## Pseudomonas putida kguD, 2-ketogluconate 6-phosphate reductase

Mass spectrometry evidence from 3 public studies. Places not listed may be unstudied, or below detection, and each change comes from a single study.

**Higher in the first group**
  1 g/L isoprenol vs no isoprenol — Pseudomonas putida KT2440 carrying an empty vector — 2x (n=4)

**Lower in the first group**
  acetate vs glucose as carbon source — Pseudomonas putida KT2440 wild-type strain cultures — 110x (n=3)
  glucose with acetate vs glucose alone — Pseudomonas putida KT2440 wild-type strain cultures — 3.5x (n=3)
  1 g/L isoprenol vs glucose — Pseudomonas putida KT2440 wild-type cells carrying plasmid pTE518 — 1.9x (n=2)
  2 g/L isoprenol vs glucose — Pseudomonas putida KT2440 wild-type cells carrying plasmid pTE518 — 1.9x (n=2)
  24 h vs 8 h in tubes — Pseudomonas putida KT2440 engineered strain 2595 — 3x (n=3)
  48 h vs 8 h in tubes — Pseudomonas putida KT2440 engineered strain 2595 — 3.7x (n=3)
  CRISPRi of PP_0812, PP_0815 vs control strain — Pseudomonas putida KT2440 isoprenol-producing CRISPRi strains — 2.1x (n=3)
  CRISPRi of PP_0813, PP_0815, PP_1317 vs control strain — Pseudomonas putida KT2440 isoprenol-producing CRISPRi strains — 1.6x (n=3)